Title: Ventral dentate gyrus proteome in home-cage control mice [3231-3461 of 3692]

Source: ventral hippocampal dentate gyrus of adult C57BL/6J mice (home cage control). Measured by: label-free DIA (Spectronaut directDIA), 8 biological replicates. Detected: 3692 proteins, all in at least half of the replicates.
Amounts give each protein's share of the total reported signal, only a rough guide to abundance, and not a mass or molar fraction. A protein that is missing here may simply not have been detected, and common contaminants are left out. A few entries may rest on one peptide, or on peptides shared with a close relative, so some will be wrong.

• Thsd7a, Thrombospondin type-1 domain-containing protein 7A | 12 ppm
• Trappc10, Trafficking protein particle complex subunit 10 | 12 ppm
• Gprin3, G protein-regulated inducer of neurite outgrowth 3 | 12 ppm
• Znrd2, Protein ZNRD2 | 12 ppm
• Vipas39, Spermatogenesis-defective protein 39 homolog | 12 ppm
• Wnk2, Serine/threonine-protein kinase WNK2 | 12 ppm
• Ubxn4, UBX domain-containing protein 4 | 12 ppm
• Mrtfb, Myocardin-related transcription factor B | 12 ppm
• Crot, Peroxisomal carnitine O-octanoyltransferase | 12 ppm
• Serpina1e, Alpha-1-antitrypsin 1-5 | 12 ppm
• Mvk, Mevalonate kinase | 12 ppm
• Rprd1b, Regulation of nuclear pre-mRNA domain-containing protein 1B | 12 ppm
• Kyat1, Kynurenine--oxoglutarate transaminase 1 | 12 ppm
• Arsa, Arylsulfatase A | 11 ppm
• Tbk1, Serine/threonine-protein kinase TBK1 | 11 ppm
• Tanc1, Protein TANC1 | 11 ppm
• Akap10, A-kinase anchor protein 10, mitochondrial | 11 ppm
• Habp4, Intracellular hyaluronan-binding protein 4 | 11 ppm
• Trpv2, Transient receptor potential cation channel subfamily V member 2 | 11 ppm
• Atg2b, Autophagy-related protein 2 homolog B | 11 ppm
• Lamtor2, Ragulator complex protein LAMTOR2 | 11 ppm
• Tp53bp1, TP53-binding protein 1 | 11 ppm
• Serpinb1a, Leukocyte elastase inhibitor A | 11 ppm
• Usp4, Ubiquitin carboxyl-terminal hydrolase 4 | 11 ppm
• Tial1, Nucleolysin TIAR | 11 ppm
• Pi4k2a, Phosphatidylinositol 4-kinase type 2-alpha | 11 ppm
• Kcnb1, Potassium voltage-gated channel subfamily B member 1 | 11 ppm
• Fnta, Protein farnesyltransferase/geranylgeranyltransferase type-1 subunit alpha | 11 ppm
• Smarca2, SWI/SNF-related matrix-associated actin-dependent regulator of chromatin subfamily A member 2 | 11 ppm, found in 5 of 8
• Tmcc2, Transmembrane and coiled-coil domains protein 2 | 11 ppm
• Dtnb, Dystrobrevin beta | 11 ppm
• Rhoc, Rho-related GTP-binding protein RhoC | 11 ppm
• Csnk1g3, Casein kinase I isoform gamma-3 | 11 ppm
• Ddhd1, Phospholipase DDHD1 | 11 ppm
• Pnn, Pinin | 11 ppm
• Evl, Ena/VASP-like protein | 11 ppm
• Nup35, Nucleoporin NUP35 | 11 ppm
• Tbc1d9b, TBC1 domain family member 9B | 11 ppm
• Lrrc8c, Volume-regulated anion channel subunit LRRC8C | 11 ppm
• Ap3m1, AP-3 complex subunit mu-1 | 11 ppm
• Dpp8, Dipeptidyl peptidase 8 | 11 ppm
• Prx, Periaxin | 11 ppm, found in 4 of 8
• Abhd3, Phospholipase ABHD3 | 11 ppm
• Enpp6, Glycerophosphocholine cholinephosphodiesterase ENPP6 | 11 ppm
• Aifm3, Apoptosis-inducing factor 3 | 11 ppm
• Yjefn3, YjeF N-terminal domain-containing protein 3 | 11 ppm
• Islr2, Immunoglobulin superfamily containing leucine-rich repeat protein 2 | 11 ppm
• Zbtb18, Zinc finger and BTB domain-containing protein 18 | 11 ppm
• Spg7, Mitochondrial inner membrane m-AAA protease component paraplegin | 11 ppm
• Bcl11b, B-cell lymphoma/leukemia 11B | 11 ppm
• Memo1, Protein MEMO1 | 11 ppm
• Pip5k1a, Phosphatidylinositol 4-phosphate 5-kinase type-1 alpha | 11 ppm
• Ncbp1, Nuclear cap-binding protein subunit 1 | 11 ppm, found in 7 of 8
• Srrm1, Serine/arginine repetitive matrix protein 1 | 11 ppm
• Katnb1, Katanin p80 WD40 repeat-containing subunit B1 | 11 ppm
• Rexo2, Oligoribonuclease, mitochondrial | 11 ppm
• Parva, Alpha-parvin | 11 ppm
• Grid1, Glutamate receptor ionotropic, delta-1 | 11 ppm
• Rnf141, RING finger protein 141 | 11 ppm
• Wdr82, WD repeat-containing protein 82 | 11 ppm
• Bag4, BAG family molecular chaperone regulator 4 | 11 ppm
• Vps39, Vam6/Vps39-like protein | 11 ppm
• Ralb, Ras-related protein Ral-B | 11 ppm, found in 7 of 8
• Ankib1, Ankyrin repeat and IBR domain-containing protein 1 | 11 ppm
• Fbxl20, F-box/LRR-repeat protein 20 | 11 ppm, found in 7 of 8
• Htatsf1, 17S U2 SnRNP complex component HTATSF1 | 11 ppm
• Ehbp1, EH domain-binding protein 1 | 11 ppm
• Spon1, Spondin-1 | 11 ppm
• Pik3r1, Phosphatidylinositol 3-kinase regulatory subunit alpha | 11 ppm
• Poglut1, Protein O-glucosyltransferase 1 | 11 ppm, found in 7 of 8
• Rrbp1, Ribosome-binding protein 1 | 10 ppm
• Jph3, Junctophilin-3 | 10 ppm
• Rbbp7, Histone-binding protein RBBP7 | 10 ppm
• S100a1, Protein S100-A1 | 10 ppm
• Slmap, Sarcolemmal membrane-associated protein | 10 ppm
• Arvcf, Splicing regulator ARVCF | 10 ppm
• Ubash3b, Ubiquitin-associated and SH3 domain-containing protein B | 10 ppm
• Fam81a, Protein FAM81A | 10 ppm
• Zng1, Zinc-regulated GTPase metalloprotein activator 1 | 10 ppm
• Limd2, LIM domain-containing protein 2 | 10 ppm, found in 7 of 8
• Acy1, Aminoacylase-1 | 10 ppm
• Osbp2, Oxysterol-binding protein 2 | 10 ppm
• Spire1, Protein spire homolog 1 | 10 ppm
• Efnb3, Ephrin-B3 | 10 ppm
• Rasgrf2, Ras-specific guanine nucleotide-releasing factor 2 | 10 ppm
• Gcat, 2-amino-3-ketobutyrate coenzyme A ligase, mitochondrial | 10 ppm
• Pir, Pirin | 10 ppm
• Prpf31, U4/U6 small nuclear ribonucleoprotein Prp31 | 10 ppm
• Tab1, TGF-beta-activated kinase 1 and MAP3K7-binding protein 1 | 10 ppm
• Ears2, Nondiscriminating glutamyl-tRNA synthetase EARS2, mitochondrial | 10 ppm, found in 7 of 8
• Mrps18a, Large ribosomal subunit protein mL66 | 10 ppm, found in 7 of 8
• Bltp3b, Bridge-like lipid transfer protein family member 3B | 10 ppm
• Top2b, DNA topoisomerase 2-beta | 10 ppm
• Slc25a42, Mitochondrial coenzyme A transporter SLC25A42 | 10 ppm
• Sel1l, Protein sel-1 homolog 1 | 10 ppm
• Hmgn5, High mobility group nucleosome-binding domain-containing protein 5 | 10 ppm
• Adgra1, Adhesion G protein-coupled receptor A1 | 10 ppm
• Cacna1c, Voltage-dependent L-type calcium channel subunit alpha-1C | 10 ppm
• Mug1, Murinoglobulin-1 | 10 ppm
• Hdgfl2, Hepatoma-derived growth factor-related protein 2 | 10 ppm
• Ptp4a1, Protein tyrosine phosphatase type IVA 1 | 10 ppm
• Serpina3k, Serine protease inhibitor A3K | 10 ppm
• Ddc, Aromatic-L-amino-acid decarboxylase | 10 ppm
• Hectd3, E3 ubiquitin-protein ligase HECTD3 | 10 ppm
• Srp19, Signal recognition particle 19 kDa protein | 10 ppm
• Ppp1r12b, Protein phosphatase 1 regulatory subunit 12B | 9.9 ppm
• Znf512, Zinc finger protein 512 | 9.9 ppm
• Plpp6, Polyisoprenoid diphosphate/phosphate phosphohydrolase PLPP6 | 9.9 ppm
• Ccm2, Cerebral cavernous malformations protein 2 homolog | 9.9 ppm
• Mms19, MMS19 nucleotide excision repair protein homolog | 9.9 ppm
• Selenom, Selenoprotein M | 9.9 ppm, found in 7 of 8
• Rab31, Ras-related protein Rab-31 | 9.9 ppm
• Yars2, Tyrosine--tRNA ligase, mitochondrial | 9.8 ppm
• Xpot, Exportin-T | 9.8 ppm
• Bud31, Protein BUD31 homolog | 9.7 ppm
• Gramd1b, Protein Aster-B | 9.7 ppm
• Dcc, Netrin receptor DCC | 9.6 ppm
• Myo1d, Unconventional myosin-Id | 9.6 ppm
• Aspscr1, Tether containing UBX domain for GLUT4 | 9.6 ppm
• Ccdc136, Coiled-coil domain-containing protein 136 | 9.6 ppm
• Srpra, Signal recognition particle receptor subunit alpha | 9.5 ppm
• Usp24, Ubiquitin carboxyl-terminal hydrolase 24 | 9.5 ppm
• Slc4a3, Anion exchange protein 3 | 9.5 ppm
• Gabra3, Gamma-aminobutyric acid receptor subunit alpha-3 | 9.4 ppm
• Tpmt, Thiopurine S-methyltransferase | 9.4 ppm
• Cherp, Calcium homeostasis endoplasmic reticulum protein | 9.3 ppm
• Mtmr7, Phosphatidylinositol-3-phosphate phosphatase MTMR7 | 9.3 ppm
• Sugp2, SURP and G-patch domain-containing protein 2 | 9.3 ppm
• Naaa, N-acylethanolamine-hydrolyzing acid amidase | 9.3 ppm
• Spart, Spartin | 9.3 ppm
• Nasp, Nuclear autoantigenic sperm protein | 9.3 ppm
• Pex5, Peroxisomal targeting signal 1 receptor | 9.2 ppm
• Yod1, Ubiquitin thioesterase OTU1 | 9.2 ppm, found in 7 of 8
• Asphd1, Aspartate beta-hydroxylase domain-containing protein 1 | 9.2 ppm
• Snx15, Sorting nexin-15 | 9.2 ppm
• Cnpy3, Protein canopy homolog 3 | 9.1 ppm
• Prrc1, Protein PRRC1 | 9.1 ppm
• Mprip, Myosin phosphatase Rho-interacting protein | 9.1 ppm
• Agtpbp1, Cytosolic carboxypeptidase 1 | 9.1 ppm
• Vps35l, VPS35 endosomal protein-sorting factor-like | 9.1 ppm
• Osgep, tRNA N6-adenosine threonylcarbamoyltransferase | 9.1 ppm, found in 7 of 8
• Acsl5, Long-chain-fatty-acid--CoA ligase 5 | 9 ppm
• Col4a1, Collagen alpha-1(IV) chain | 9 ppm, found in 6 of 8
• Vps41, Vacuolar protein sorting-associated protein 41 homolog | 9 ppm, found in 6 of 8
• Anxa4, Annexin A4 | 9 ppm
• Itga6, Integrin alpha-6 | 9 ppm
• Tpbg, Trophoblast glycoprotein | 9 ppm
• Kcnip2, A-type potassium channel modulatory protein KCNIP2 | 9 ppm
• Vti1a, Vesicle transport through interaction with t-SNAREs homolog 1A | 8.9 ppm
• Fibp, Acidic fibroblast growth factor intracellular-binding protein | 8.9 ppm
• Limch1, LIM and calponin homology domains-containing protein 1 | 8.9 ppm, found in 7 of 8
• Rars2, Probable arginine--tRNA ligase, mitochondrial | 8.9 ppm
• Fmr1, Fragile X messenger ribonucleoprotein 1 | 8.9 ppm
• Ptrhd1, Putative peptidyl-tRNA hydrolase PTRHD1 | 8.8 ppm
• Vamp3, Vesicle-associated membrane protein 3 | 8.8 ppm, found in 7 of 8
• Nid1, Nidogen-1 | 8.8 ppm
• Eif3h, Eukaryotic translation initiation factor 3 subunit H | 8.8 ppm
• Meak7, MTOR-associated protein MEAK7 | 8.8 ppm
• Arhgap23, Rho GTPase-activating protein 23 | 8.8 ppm
• Mrpl14, Large ribosomal subunit protein uL14m | 8.8 ppm, found in 6 of 8
• Lzts1, Leucine zipper putative tumor suppressor 1 | 8.7 ppm
• Umps, Uridine 5'-monophosphate synthase | 8.7 ppm
• Pnpla8, Calcium-independent phospholipase A2-gamma | 8.7 ppm
• Napepld, N-acyl-phosphatidylethanolamine-hydrolyzing phospholipase D | 8.7 ppm, found in 7 of 8
• Adcy2, Adenylate cyclase type 2 | 8.7 ppm
• Il1rapl1, Interleukin-1 receptor accessory protein-like 1 | 8.7 ppm, found in 7 of 8
• Mavs, Mitochondrial antiviral-signaling protein | 8.6 ppm
• Clcn4, H(+)/Cl(-) exchange transporter 4 | 8.6 ppm
• Snrk, SNF-related serine/threonine-protein kinase | 8.6 ppm
• Commd5, COMM domain-containing protein 5 | 8.6 ppm
• Sdc3, Syndecan-3 | 8.6 ppm
• Pla2g6, 85/88 kDa calcium-independent phospholipase A2 | 8.5 ppm
• Cntn4, Contactin-4 | 8.5 ppm
• Sh3kbp1, SH3 domain-containing kinase-binding protein 1 | 8.5 ppm
• Atxn2, Ataxin-2 | 8.5 ppm
• Ppip5k1, Inositol hexakisphosphate and diphosphoinositol-pentakisphosphate kinase 1 | 8.5 ppm
• Pcnp, PEST proteolytic signal-containing nuclear protein | 8.5 ppm
• Tbrg4, FAST kinase domain-containing protein 4 | 8.5 ppm, found in 6 of 8
• Galnt16, Polypeptide N-acetylgalactosaminyltransferase 16 | 8.5 ppm
• Ift22, Intraflagellar transport protein 22 homolog | 8.4 ppm
• Fntb, Protein farnesyltransferase subunit beta | 8.4 ppm
• Kif5a, Kinesin heavy chain isoform 5A | 8.4 ppm
• Ralbp1, RalA-binding protein 1 | 8.3 ppm
• Dkk3, Dickkopf-related protein 3 | 8.3 ppm
• Nap1l5, Nucleosome assembly protein 1-like 5 | 8.3 ppm
• Agrn, Agrin | 8.3 ppm
• Setd3, Actin-histidine N-methyltransferase | 8.3 ppm
• Tgfbrap1, Transforming growth factor-beta receptor-associated protein 1 | 8.3 ppm
• Itgam, Integrin alpha-M | 8.3 ppm
• Mrpl38, Large ribosomal subunit protein mL38 | 8.3 ppm
• Fbxo3, F-box only protein 3 | 8.2 ppm, found in 4 of 8
• Mbd3, Methyl-CpG-binding domain protein 3 | 8.2 ppm
• Ttl, Tubulin--tyrosine ligase | 8.2 ppm
• As3mt, Arsenite methyltransferase | 8.2 ppm
• Tubgcp2, Gamma-tubulin complex component 2 | 8.2 ppm
• Sema4d, Semaphorin-4D | 8.2 ppm
• Eif2b1, Translation initiation factor eIF2B subunit alpha | 8.2 ppm, found in 6 of 8
• Unc5c, Netrin receptor UNC5C | 8.2 ppm, found in 6 of 8
• Rusf1, RUS family member 1 | 8.1 ppm
• Skic8, Superkiller complex protein 8 | 8.1 ppm
• Slit1, Slit homolog 1 protein | 8.1 ppm
• Tenm3, Teneurin-3 | 8.1 ppm
• Cavin1, Caveolae-associated protein 1 | 8.1 ppm
• Lims1, LIM and senescent cell antigen-like-containing domain protein 1 | 8.1 ppm
• Slitrk3, SLIT and NTRK-like protein 3 | 8.1 ppm
• Nt5c1a, Cytosolic 5'-nucleotidase 1A | 8.1 ppm
• Inpp5f, Phosphatidylinositide phosphatase SAC2 | 8.1 ppm
• Aagab, Alpha- and gamma-adaptin-binding protein p34 | 8 ppm
• Iqcb1, IQ calmodulin-binding motif-containing protein 1 | 8 ppm
• Tbc1d15, TBC1 domain family member 15 | 7.9 ppm, found in 7 of 8
• Ubr1, E3 ubiquitin-protein ligase UBR1 | 7.9 ppm
• Coq8a, Atypical kinase COQ8A, mitochondrial | 7.8 ppm
• Btf3l4, Transcription factor BTF3 homolog 4 | 7.8 ppm
• Lgi3, Leucine-rich repeat LGI family member 3 | 7.8 ppm
• Wdr45b, WD repeat domain phosphoinositide-interacting protein 3 | 7.8 ppm
• Lcp1, Plastin-2 | 7.8 ppm
• Ccdc88a, Girdin | 7.8 ppm
• Hdac1, Histone deacetylase 1 | 7.8 ppm
• Mt3, Metallothionein-3 | 7.8 ppm, found in 7 of 8
• Erlin1, Erlin-1 | 7.7 ppm
• Naa25, N-alpha-acetyltransferase 25, NatB auxiliary subunit | 7.7 ppm
• Syap1, Synapse-associated protein 1 | 7.7 ppm
• Ptbp3, Polypyrimidine tract-binding protein 3 | 7.7 ppm
• Stat3, Signal transducer and activator of transcription 3 | 7.7 ppm
• Fgb, Fibrinogen beta chain | 7.7 ppm
• Olfm2, Noelin-2 | 7.7 ppm
• Nploc4, Nuclear protein localization protein 4 homolog | 7.6 ppm
• Bcam, Basal cell adhesion molecule | 7.6 ppm
• Igsf9b, Protein turtle homolog B | 7.6 ppm
• Rtkn, Rhotekin | 7.6 ppm
• Fga, Fibrinogen alpha chain | 7.5 ppm, found in 7 of 8